Proteins co-purifying with GFP-tagged C1orf109 (AIRIM) from human HCT116 colon cancer cells

C1orf109, now called AIRIM, was tagged with GFP in HCT116 human colon carcinoma cells and pulled down with anti-GFP beads. The pull-down was compared by SILAC with one from control cells that lack the tagged protein. The screen looked for new factors in ribosome biogenesis. AIRIM turned out to belong to the 55LCC complex, which also contains the AAA-ATPases SPATA5 (AFG2A) and SPATA5L1 (AFG2B) and the protein CINP, and which acts late in maturation of the large (60S) ribosomal subunit.

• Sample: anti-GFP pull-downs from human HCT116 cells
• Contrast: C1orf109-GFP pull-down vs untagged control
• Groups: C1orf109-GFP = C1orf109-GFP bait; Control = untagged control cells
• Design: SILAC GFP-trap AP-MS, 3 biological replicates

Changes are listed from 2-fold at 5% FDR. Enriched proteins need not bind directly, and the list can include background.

Of 572 proteins compared, 4 were enriched.

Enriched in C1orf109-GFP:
ATPase family gene 2 protein homolog B (AFG2B): 20-fold; AFG2-interacting ribosome maturation factor (AIRIM): 15-fold; ATPase family gene 2 protein homolog A (AFG2A): 14-fold; Cyclin-dependent kinase 2-interacting protein (CINP): 13-fold.

The other three 55LCC subunits, AFG2A, AFG2B and CINP, are all strongly enriched with the bait. Flotillin-1 and flotillin-2, which are lipid-raft membrane proteins, rank highest, but they are not known parts of the complex and may bind nonspecifically.